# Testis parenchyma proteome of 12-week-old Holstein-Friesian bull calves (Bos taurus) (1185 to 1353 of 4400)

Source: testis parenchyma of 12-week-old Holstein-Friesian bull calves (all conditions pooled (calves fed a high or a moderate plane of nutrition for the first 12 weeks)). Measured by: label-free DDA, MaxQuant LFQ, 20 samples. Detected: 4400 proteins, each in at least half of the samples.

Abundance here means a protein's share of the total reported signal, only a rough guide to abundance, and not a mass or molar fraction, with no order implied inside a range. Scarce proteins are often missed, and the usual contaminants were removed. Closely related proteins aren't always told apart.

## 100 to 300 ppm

| Symbol | Protein |
| --- | --- |
| ACADS | Short-chain specific acyl-CoA dehydrogenase, mitochondrial |
| ADK | Uncharacterized protein |
| AHSA1 | AHA1, activator of heat shock 90kDa protein ATPase homolog 1 (Yeast) |
| AIF1 | Allograft inflammatory factor 1 |
| ARSA | Arylsulfatase A |
| ATP6V1A | V-type proton ATPase catalytic subunit A |
| ATP6V1B2 | V-type proton ATPase subunit B, brain isoform |
| BCAS2 | Uncharacterized protein |
| BICD2 | Uncharacterized protein |
| C9 | Complement component C9 |
| CCDC9 | CCDC9 protein |
| CD58 | CD58 protein |
| CEP43 | Centrosomal protein 43 |
| CIAPIN1 | Anamorsin |
| CKB | Creatine kinase B-type |
| CMBL | Uncharacterized protein |
| CTNNB1 | Catenin beta-1 |
| CTSV/CTSL | Cathepsin L2 |
| DCTPP1 | dCTP pyrophosphatase 1 |
| DLAT | Dihydrolipoyllysine-residue acetyltransferase component of pyruvate dehydrogenase complex |
| ECI1 | 3,2-trans-enoyl-CoA isomerase, mitochondrial |
| EIF2S1 | Eukaryotic translation initiation factor 2 subunit 1 |
| EIF3C | Eukaryotic translation initiation factor 3 subunit C |
| ENOPH1 | Enolase-phosphatase E1 |
| EPN1 | Uncharacterized protein |
| ERGIC1 | Uncharacterized protein |
| G3N1W0 | Uncharacterized protein |
| GYG1 | Uncharacterized protein |
| HIBCH | 3-hydroxyisobutyryl-CoA hydrolase, mitochondrial |
| HSPG2 | Uncharacterized protein |
| LACTB | Serine beta-lactamase-like protein LACTB, mitochondrial |
| LARP1 | Uncharacterized protein |
| LOC512486 | Guanylate binding protein 1 |
| LPP | Uncharacterized protein |
| LSS | Lanosterol synthase |
| MT-ATP8 | ATP synthase F(0) complex subunit 8 |
| MYL6B | Myosin, light chain 6B, alkali, smooth muscle and non-muscle |
| NDUFA5 | NADH dehydrogenase [ubiquinone] 1 alpha subcomplex subunit 5 |
| NDUFS5 | NADH dehydrogenase [ubiquinone] iron-sulfur protein 5 |
| NRBP1 | Nuclear receptor binding protein 1 |
| PAFAH1B3 | Platelet-activating factor acetylhydrolase IB subunit alpha1 |
| PCNP | PEST proteolytic signal-containing nuclear protein |
| PEX19 | Peroxisomal biogenesis factor 19 |
| PLPBP | Pyridoxal phosphate homeostasis protein |
| PSMB1 | Proteasome subunit beta type-1 |
| PSMB4 | Proteasome subunit beta type-4 |
| PSMB8 | Proteasome subunit beta type-8 |
| PSMD3 | 26S proteasome non-ATPase regulatory subunit 3 |
| PSMD5 | 26S proteasome non-ATPase regulatory subunit 5 |
| RANBP2 | E3 SUMO-protein ligase RanBP2 |
| REXO2 | Oligoribonuclease, mitochondrial |
| RPL13A | Large ribosomal subunit protein uL13 |
| SCFD1 | Uncharacterized protein |
| SEC23IP | Uncharacterized protein |
| SEPTIN11 | Septin-11 |
| SERPINA5 | Plasma serine protease inhibitor |
| SH3BGRL | Adapter SH3BGRL |
| SKIC8 | Superkiller complex protein 8 |
| SLC3A2 | SLC3A2 protein |
| SNRPD2 | Small nuclear ribonucleoprotein Sm D2 |
| SRPRB | Uncharacterized protein |
| SUPT16H | Uncharacterized protein |
| TARDBP | TAR DNA binding protein |
| THUMPD1 | THUMP domain-containing protein 1 |
| TMED2 | RNP24 |
| TWF2 | Uncharacterized protein |
| USP14 | Ubiquitin carboxyl-terminal hydrolase 14 |
| USP9X | ubiquitinyl hydrolase 1 |

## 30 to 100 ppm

| Gene | Description |
| --- | --- |
| AARS | AARS protein |
| AP3B1 | AP-3 complex subunit beta-1 |
| APOC3 | Apolipoprotein C-III |
| ARPC1A | Actin-related protein 2/3 complex subunit 1A |
| B3GLCT | Uncharacterized protein |
| BAG3 | Uncharacterized protein |
| BOLA-DRB3 | Ig-like domain-containing protein |
| C28H10ORF116 | Chromosome 10 open reading frame 116 ortholog |
| CCDC6 | Uncharacterized protein |
| CD81 | CD81 antigen |
| CHP1 | Calcineurin B homologous protein 1 |
| CISD1 | CDGSH iron-sulfur domain-containing protein 1 |
| CNN3 | Calponin-3 |
| COPS2 | Uncharacterized protein |
| CORO1A | Coronin-1A |
| CREB1 | Cyclic AMP-responsive element-binding protein 1 |
| CRTAP | Uncharacterized protein |
| CTAGE5 | Uncharacterized protein |
| CYCS | Cytochrome c |
| CYP4F2 | Cytochrome P450, family 4, subfamily F, polypeptide 2 |
| DAB2 | Uncharacterized protein |
| DDX21 | DDX21 protein |
| DENR | Density-regulated protein |
| DKC1 | DKC1 protein |
| DLGAP4 | Uncharacterized protein |
| DYNC1LI1 | Dynein, cytoplasmic 1, light intermediate chain 1 |
| DYNC1LI2 | Uncharacterized protein |
| EIF3I | Eukaryotic translation initiation factor 3 subunit I |
| ETFDH | Electron transfer flavoprotein-ubiquinone oxidoreductase, mitochondrial |
| FIP1L1 | Uncharacterized protein |
| FLNC | Uncharacterized protein |
| FMOD | Fibromodulin |
| FNBP1L | Uncharacterized protein |
| GBA1 | Lysosomal acid glucosylceramidase |
| GLIPR2 | GLI pathogenesis-related 2 |
| GNS | N-acetylglucosamine-6-sulfatase |
| GOSR2 | Uncharacterized protein |
| GTF2I | General transcription factor II-I |
| HARS1 | Histidine--tRNA ligase, cytoplasmic |
| HEXA | Beta-hexosaminidase subunit alpha |
| HSPA12A | Uncharacterized protein |
| IQGAP2 | Uncharacterized protein |
| LANCL1 | Glutathione S-transferase LANCL1 |
| LBR | LBR protein |
| LGALS3BP | Galectin-3-binding protein |
| LRRC47 | LRRC47 protein |
| LRRFIP2 | Leucine-rich repeat flightless-interacting protein 2 |
| LTBP3 | Uncharacterized protein |
| MAN2A1 | Alpha-mannosidase |
| MAPK1 | Mitogen-activated protein kinase 1 |
| ME1 | Malic enzyme |
| METAP2 | Methionine aminopeptidase 2 |
| MIF | Macrophage migration inhibitory factor |
| MOGS | Uncharacterized protein |
| MRE11 | Uncharacterized protein |
| MSRA | Mitochondrial peptide methionine sulfoxide reductase |
| MT-CO2 | Cytochrome c oxidase subunit 2 |
| MYH11 | Uncharacterized protein |
| NDUFA2 | NADH dehydrogenase [ubiquinone] 1 alpha subcomplex subunit 2 |
| NPC2 | NPC intracellular cholesterol transporter 2 |
| NT5E | 5'-nucleotidase |
| OBSL1 | Uncharacterized protein |
| OSBP | Oxysterol-binding protein |
| PARVA | Uncharacterized protein |
| PCBD1 | Pterin-4-alpha-carbinolamine dehydratase |
| PDHA1 | Pyruvate dehydrogenase E1 component subunit alpha, somatic form, mitochondrial |
| PEX14 | Peroxisomal biogenesis factor 14 |
| PFDN5 | Prefoldin subunit 5 |
| PFKL | ATP-dependent 6-phosphofructokinase, liver type |
| PRRC2A | Uncharacterized protein |
| PSMB9 | Proteasome subunit beta type-9 |
| RANBP3 | RAN binding protein 3 |
| RBM10 | Uncharacterized protein |
| RIF1 | Uncharacterized protein |
| RPAP3 | Uncharacterized protein |
| RPL10/RPL10L | Large ribosomal subunit protein uL16 |
| RPL14 | Large ribosomal subunit protein eL14 |
| RPL24 | Large ribosomal subunit protein eL24 |
| RPL28 | Large ribosomal subunit protein eL28 |
| RPL35 | Large ribosomal subunit protein uL29 |
| SAA1 | Serum amyloid A protein |
| SEPTIN8 | Septin-8 |
| SFRS11 | Splicing factor, arginine/serine-rich 11 |
| SLC25A1 | Tricarboxylate transport protein, mitochondrial |
| SNRPD3 | Uncharacterized protein |
| STIM1 | Stromal interaction molecule 1 |
| STK3 | Serine/threonine kinase 3 (STE20 homolog, yeast) |
| STUB1 | Uncharacterized protein |
| TACC1 | Uncharacterized protein |
| TCERG1 | Uncharacterized protein |
| TFAM | Transcription factor A, mitochondrial |
| TJP2 | Uncharacterized protein |
| TLN2 | Uncharacterized protein |
| TMEM109 | Transmembrane protein 109 |
| TOMM40 | Mitochondrial import receptor subunit TOM40 homolog |
| TRIM25 | TRIM25 protein |
| TRIP11 | Thyroid hormone receptor interactor 11 |
| UNC84B | UNC84B protein |
| VPS4A | Uncharacterized protein |
| VTI1B | Vesicle transport through interaction with t-SNAREs homolog 1B |
| YKT6 | Synaptobrevin homolog YKT6 |